# PP_3506, Magnesium chelatase, subunit ChII in Pseudomonas putida [Q88H59]

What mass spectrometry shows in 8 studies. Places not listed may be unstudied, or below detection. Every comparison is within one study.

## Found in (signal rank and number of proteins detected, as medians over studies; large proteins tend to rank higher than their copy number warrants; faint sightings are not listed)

  cultured cells — #1300 of 2100 (8 studies, middle half 1100 to 1700)

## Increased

  Pseudomonas putida KT2440 engineered strain 2595; 48 h vs 8 h in deepwell plates: 1.9-fold (n=3)
  Pseudomonas putida KT2440 CRISPRi strains engineered for isoprenol production; CRISPRi PP_0814+PP_0815+PP_1506 vs control strain: 2.9-fold (n=3)

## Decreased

  Pseudomonas putida KT2440 CRISPRi strains engineered for isoprenol production; CRISPRi PP_0368+PP_0751+PP_0812 vs control strain: 11-fold (n=3)